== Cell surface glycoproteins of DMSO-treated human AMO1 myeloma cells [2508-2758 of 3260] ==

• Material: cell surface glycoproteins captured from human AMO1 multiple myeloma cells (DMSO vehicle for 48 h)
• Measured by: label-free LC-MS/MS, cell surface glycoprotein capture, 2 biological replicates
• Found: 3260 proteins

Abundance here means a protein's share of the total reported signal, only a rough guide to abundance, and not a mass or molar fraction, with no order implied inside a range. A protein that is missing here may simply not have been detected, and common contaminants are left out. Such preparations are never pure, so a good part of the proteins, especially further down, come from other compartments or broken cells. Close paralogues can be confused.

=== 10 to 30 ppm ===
• ADD1 [P35611]; known location: cytoplasm and cytoskeleton
• ALCAM [Q13740]; known location: cell membrane and cell projection
• APOBEC3C [Q9NRW3]; known location: nucleus and cytoplasm
• ATP5IF1 [Q9UII2]; known location: mitochondrion
• BRD2 [P25440]; known location: nucleus and chromosome
• C19orf47 [Q8N9M1]
• CAPZA2 [P47755]
• CHTF18 [Q8WVB6]; known location: nucleus
• COPS7B [Q9H9Q2]; known location: cytoplasm and nucleus
• CSTF3 [Q12996]; known location: nucleus
• ELOVL1 [Q9BW60]; known location: endoplasmic reticulum
• ERCC2 [P18074]; known location: nucleus and cytoplasm
• GATB [O75879]; known location: mitochondrion
• GPR15 [P49685]; known location: cell membrane
• INO80 [Q9ULG1]; known location: cytoplasm and nucleus
• IRF2BP1 [Q8IU81]; known location: nucleus
• JAK3 [P52333]; known location: endomembrane system and cytoplasm
• KCNAB2 [Q13303]; known location: cytoplasm and membrane
• KIF11 [P52732]; known location: cytoplasm and cytoskeleton
• KIF4A [O95239]; known location: nucleus and cytoplasm
• LAMTOR3 [Q9UHA4]; known location: late endosome membrane
• LRIG1 [Q96JA1]; known location: cell membrane
• MAK16 [Q9BXY0]; known location: nucleus and nucleolus
• MRPL12 [P52815]; known location: mitochondrion
• MRPL45 [Q9BRJ2]; known location: mitochondrion
• MYO5A [Q9Y4I1]
• NAE1 [Q13564]; known location: cell membrane
• NAP1L1 [P55209]; known location: nucleus and melanosome
• NDUFB1 [O75438]; known location: mitochondrion
• NEU1 [Q99519]; known location: lysosome and cell membrane
• NSMCE3 [Q96MG7]; known location: cytoplasm and nucleus
• PDLIM5 [Q96HC4]; known location: postsynaptic density and presynapse
• PDPR [Q8NCN5]; known location: mitochondrion
• PSME4 [Q14997]; known location: cytoplasm and cytosol
• RAB37 [Q96AX2]; known location: cytoplasmic vesicle and cell projection
• RAB5B [P61020]; known location: cell membrane and early endosome membrane
• RIOK1 [Q9BRS2]; known location: cytoplasm and cytosol
• RIOX2 [Q8IUF8]; known location: nucleus and nucleolus
• SCAF1 [Q9H7N4]; known location: nucleus
• SMG1 [Q96Q15]; known location: nucleus and cytoplasm
• SNX1 [Q13596]; known location: endosome membrane and Golgi
• SUGT1 [Q9Y2Z0]; known location: cytoplasm and nucleus
• SUPT4H1 [P63272]; known location: nucleus
• TEX264 [Q9Y6I9]; known location: endoplasmic reticulum and cytoplasmic vesicle
• TRAPPC5 [Q8IUR0]; known location: Golgi and endoplasmic reticulum
• TRAPPC8 [Q9Y2L5]; known location: Golgi
• UBE2G2 [P60604]; known location: endoplasmic reticulum and lipid droplet
• UNC93B1 [Q9H1C4]; known location: endoplasmic reticulum and endosome
• WDR70 [Q9NW82]

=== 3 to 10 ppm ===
• ABHD12 [Q8N2K0]; known location: endoplasmic reticulum
• ACOT8 [O14734]; known location: peroxisome
• ACSL5 [Q9ULC5]; known location: mitochondrion and endoplasmic reticulum
• ADI1 [Q9BV57]; known location: cytoplasm and nucleus
• ADORA2A [P29274]; known location: cell membrane
• AKAP13 [Q12802]; known location: cytoplasm and cytosol
• ALDH3A2 [P51648]; known location: microsome membrane and endoplasmic reticulum
• ALDH5A1 [P51649]; known location: mitochondrion
• ALOX5AP [P20292]; known location: nucleus and endoplasmic reticulum
• AMFR [Q9UKV5]; known location: endoplasmic reticulum
• ANAPC2 [Q9UJX6]
• ANKZF1 [Q9H8Y5]; known location: cytoplasm
• AQP3 [Q92482]; known location: cell membrane and basolateral cell membrane
• ARL6IP1 [Q15041]; known location: endomembrane system and endoplasmic reticulum
• ARL8A [Q96BM9]; known location: late endosome membrane and lysosome
• ARPC2 [O15144]; known location: cytoplasm and cytoskeleton
• ASCC2 [Q9H1I8]; known location: nucleus
• ATP6V0A2 [Q9Y487]; known location: cell membrane and endosome membrane
• AVL9 [Q8NBF6]; known location: recycling endosome and membrane
• B4GALT7 [Q9UBV7]; known location: Golgi
• BCS1L [Q9Y276]; known location: mitochondrion
• BMI1 [P35226]; known location: nucleus and cytoplasm
• CAPRIN1 [Q14444]; known location: cytoplasm and cytoplasmic ribonucleoprotein granule
• CAV1 [Q03135]; known location: Golgi and cell membrane
• CBFB [Q13951]; known location: nucleus
• CBX4 [O00257]; known location: nucleus
• CCDC28A [Q8IWP9]
• CCM2 [Q9BSQ5]; known location: cytoplasm
• CCNL1 [Q9UK58]; known location: nucleus and nucleoplasm
• CD151 [P48509]; known location: cell membrane
• CDC42 [P60953]; known location: cell membrane and cytoplasm
• CDK4 [P11802]; known location: cytoplasm and nucleus
• CDKAL1 [Q5VV42]; known location: endoplasmic reticulum
• CDON [Q4KMG0]; known location: cell membrane
• CIP2A [Q8TCG1]; known location: cytoplasm and chromosome
• COPS6 [Q7L5N1]; known location: nucleus and cytoplasm
• COQ8B [Q96D53]; known location: mitochondrion and cytoplasm
• CORO1C [Q9ULV4]; known location: cell membrane and cell projection
• CSNK2A2 [P19784]; known location: nucleus and cytoplasm
• CUL3 [Q13618]; known location: nucleus and Golgi
• CXXC1 [Q9P0U4]; known location: nucleus
• CYB5R3 [P00387]; known location: endoplasmic reticulum and mitochondrion
• DERL3 [Q96Q80]; known location: endoplasmic reticulum
• DHX16 [O60231]; known location: nucleus and nucleoplasm
• DNPEP [Q9ULA0]; known location: cytoplasm
• DRG2 [P55039]; known location: nucleus and cytoplasm
• DYM [Q7RTS9]; known location: cytoplasm and Golgi
• EIF3M [Q7L2H7]; known location: cytoplasm
• EIF4E [P06730]; known location: cytoplasm and p-body
• ELL [P55199]; known location: nucleus and cajal body
• ERCC3 [P19447]; known location: nucleus
• EXOSC4 [Q9NPD3]; known location: cytoplasm and nucleus
• FAF1 [Q9UNN5]; known location: nucleus
• FDFT1 [P37268]; known location: endoplasmic reticulum
• FKBP15 [Q5T1M5]; known location: cytoplasm and cell projection
• FLYWCH2 [Q96CP2]
• GALNT7 [Q86SF2]; known location: Golgi
• GLB1 [P16278]; known location: lysosome and cytoplasm
• GNS [P15586]; known location: lysosome
• GOLGA2 [Q08379]; known location: Golgi and endoplasmic reticulum
• GOLPH3 [Q9H4A6]; known location: Golgi and mitochondrion
• GSTCD [Q8NEC7]; known location: cytoplasm
• HEXA [P06865]; known location: lysosome
• HID1 [Q8IV36]; known location: cytoplasm and Golgi
• HK1 [P19367]; known location: mitochondrion and cytoplasm
• HPF1 [Q9NWY4]; known location: chromosome and nucleus
• HSD17B11 [Q8NBQ5]; known location: endoplasmic reticulum and lipid droplet
• HSDL2 [Q6YN16]; known location: peroxisome and mitochondrion
• HSPBP1 [Q9NZL4]
• HTATSF1 [O43719]; known location: nucleus and chromosome
• ICMT [O60725]; known location: endoplasmic reticulum
• IFNAR2 [P48551]; known location: cell membrane and secreted
• IL10RB [Q08334]; known location: membrane
• IL12RB1 [P42701]; known location: membrane
• INF2 [Q27J81]; known location: cytoplasm and perinuclear region
• IQSEC1 [Q6DN90]; known location: cytoplasm and nucleus
• ISCU [Q9H1K1]; known location: mitochondrion and cytoplasm
• ITFG1 [Q8TB96]; known location: secreted and membrane
• JSRP1 [Q96MG2]; known location: sarcoplasmic reticulum membrane and endoplasmic reticulum
• KAT7 [O95251]; known location: nucleus and chromosome
• KIF2C [Q99661]; known location: cytoplasm and cytoskeleton
• KPNA4 [O00629]; known location: cytoplasm and nucleus
• KRI1 [Q8N9T8]
• LACTB [P83111]; known location: mitochondrion
• LAP3 [P28838]; known location: cytoplasm
• LRRC40 [Q9H9A6]
• LYAR [Q9NX58]; known location: nucleus and nucleolus
• LYPLA1 [O75608]; known location: cytoplasm and cell membrane
• MAGEA1 [P43355]; known location: cytoplasm and nucleus
• MAGEA10 [P43363]; known location: nucleus
• MAN2B1 [O00754]; known location: lysosome
• MARS2 [Q96GW9]; known location: mitochondrion
• MBD1 [Q9UIS9]; known location: nucleus and chromosome
• MBD2 [Q9UBB5]; known location: nucleus and chromosome
• MCL1 [Q07820]; known location: membrane and cytoplasm
• MED24 [O75448]; known location: nucleus
• METTL17 [Q9H7H0]; known location: mitochondrion
• MFSD8 [Q8NHS3]; known location: endosome membrane and lysosome
• MICA [Q29983]; known location: cell membrane and cytoplasm
• MMGT1 [Q8N4V1]; known location: endoplasmic reticulum and Golgi
• MMUT [P22033]; known location: mitochondrion and cytoplasm
• MPHOSPH8 [Q99549]; known location: nucleus and chromosome
• MRPS21 [P82921]; known location: mitochondrion
• MRTO4 [Q9UKD2]; known location: nucleus and nucleolus
• MSMO1 [Q15800]; known location: endoplasmic reticulum
• MTCH1 [Q9NZJ7]; known location: mitochondrion
• MVP [Q14764]; known location: cytoplasm and nucleus
• MYO1F [O00160]
• NCDN [Q9UBB6]; known location: cytoplasm and cytosol
• NF1 [P21359]; known location: nucleus and nucleolus
• NFATC2 [Q13469]; known location: cytoplasm and nucleus
• NIFK [Q9BYG3]; known location: nucleus and nucleolus
• NOP16 [Q9Y3C1]; known location: nucleus and nucleolus
• NOTCH2 [Q04721]; known location: cell membrane and nucleus
• NPM3 [O75607]; known location: nucleus and nucleolus
• NRCAM [Q92823]; known location: cell membrane and cell projection
• NRDE2 [Q9H7Z3]; known location: nucleus and nucleolus
• NTMT1 [Q9BV86]; known location: nucleus
• NUCB2 [P80303]; known location: Golgi and membrane
• ORC2 [Q13416]; known location: nucleus
• ORC3 [Q9UBD5]; known location: nucleus and chromosome
• ORMDL3 [Q8N138]; known location: endoplasmic reticulum
• P2RX1 [P51575]; known location: cell membrane
• P3H1 [Q32P28]; known location: endoplasmic reticulum and secreted
• PALS2 [Q9NZW5]; known location: membrane
• PARK7 [Q99497]; known location: cell membrane and cytoplasm
• PBDC1 [Q9BVG4]
• PBXIP1 [Q96AQ6]; known location: cytoplasm and cytoskeleton
• PGD [P52209]; known location: cytoplasm
• PIGG [Q5H8A4]; known location: endoplasmic reticulum
• PIK3CG [P48736]; known location: cytoplasm and cell membrane
• PMS2 [P54278]; known location: nucleus
• PPAT [Q06203]
• PPT1 [P50897]; known location: lysosome and secreted
• PRAF2 [O60831]; known location: endosome membrane
• PRKACB [P22694]; known location: cytoplasm and cell membrane
• PRRC2C [Q9Y520]; known location: cytoplasm and stress granule
• PRRT3 [Q5FWE3]; known location: membrane
• PSMB1 [P20618]; known location: cytoplasm and nucleus
• PTDSS2 [Q9BVG9]; known location: endoplasmic reticulum
• PUM2 [Q8TB72]; known location: cytoplasm and cytoplasmic granule
• QTRT2 [Q9H974]; known location: cytoplasm and mitochondrion
• RAB1B [Q9H0U4]; known location: cytoplasm and membrane
• RABGAP1 [Q9Y3P9]; known location: cytoplasm and cytosol
• RAP2B [P61225]; known location: recycling endosome membrane
• RBM10 [P98175]; known location: nucleus
• RBM26 [Q5T8P6]
• RBMX2 [Q9Y388]; known location: nucleus
• RCC1 [P18754]; known location: nucleus and chromosome
• RCOR3 [Q9P2K3]; known location: nucleus
• RHBDF2 [Q6PJF5]; known location: endoplasmic reticulum and cell membrane
• RHOA/RHOC [P61586]; known location: cell membrane and cytoplasm
• RNF20 [Q5VTR2]; known location: nucleus
• ROCK1 [Q13464]; known location: cytoplasm and cytoskeleton
• RPS19BP1 [Q86WX3]; known location: nucleus and nucleolus
• RTF2 [Q9BY42]; known location: chromosome
• S100A10 [P60903]
• SARS1 [P49591]; known location: cytoplasm and nucleus
• SCAF8 [Q9UPN6]; known location: nucleus
• SCLY [Q96I15]; known location: cytoplasm and cytosol
• SETD1A [O15047]; known location: nucleus and chromosome
• SFSWAP [Q12872]; known location: nucleus
• SGPL1 [O95470]; known location: endoplasmic reticulum
• SH2D3C [Q8N5H7]; known location: cytoplasm and cell membrane
• SLAIN1 [Q8ND83]; known location: cytoplasm and cytoskeleton
• SLC25A32 [Q9H2D1]; known location: mitochondrion
• SMARCC1 [Q92922]; known location: nucleus and cytoplasm
• SNTB1 [Q13884]; known location: cell membrane and sarcolemma
• SNX27 [Q96L92]; known location: early endosome membrane and cytoplasm
• SNX9 [Q9Y5X1]; known location: cytoplasmic vesicle membrane and cell membrane
• SPTLC2 [O15270]; known location: endoplasmic reticulum
• SRI [P30626]; known location: cytoplasm and sarcoplasmic reticulum membrane
• STAMBP [O95630]; known location: nucleus and membrane
• STK17B [O94768]; known location: nucleus and cell membrane
• STK39 [Q9UEW8]; known location: cytoplasm and nucleus
• STS [P08842]; known location: cytoplasmic vesicle and secretory vesicle
• STXBP3 [O00186]; known location: cytoplasm and cytosol
• SV2A [Q7L0J3]; known location: presynapse and cytoplasmic vesicle
• TERF2 [Q15554]; known location: nucleus and chromosome
• TMED2 [Q15363]; known location: cytoplasmic vesicle membrane and cytoplasmic vesicle
• TMED5 [Q9Y3A6]; known location: endoplasmic reticulum and Golgi
• TMEM11 [P17152]; known location: mitochondrion
• TMEM147 [Q9BVK8]; known location: endoplasmic reticulum and nucleus
• TMEM245 [Q9H330]; known location: membrane
• TMEM259 [Q4ZIN3]; known location: endoplasmic reticulum
• TMEM63A [O94886]; known location: lysosome and early endosome membrane
• TMEM63C [Q9P1W3]; known location: endoplasmic reticulum and cell membrane
• TMUB1 [Q9BVT8]; known location: membrane and postsynaptic cell membrane
• TNS3 [Q68CZ2]; known location: cell junction and focal adhesion
• TPCN1 [Q9ULQ1]; known location: lysosome and endosome membrane
• TPP1 [O14773]; known location: lysosome and melanosome
• TRAPPC11 [Q7Z392]; known location: Golgi
• TSC2 [P49815]; known location: lysosome and cytoplasm
• TUT7 [Q5VYS8]; known location: cytoplasm
• UBXN7 [O94888]; known location: nucleus
• UFC1 [Q9Y3C8]
• VMP1 [Q96GC9]; known location: endoplasmic reticulum and cell membrane
• VPS11 [Q9H270]; known location: endosome and late endosome membrane
• WDR36 [Q8NI36]; known location: nucleus and nucleolus
• WIZ [O95785]; known location: nucleus
• YWHAH [Q04917]
• ZFP91 [Q96JP5]; known location: nucleus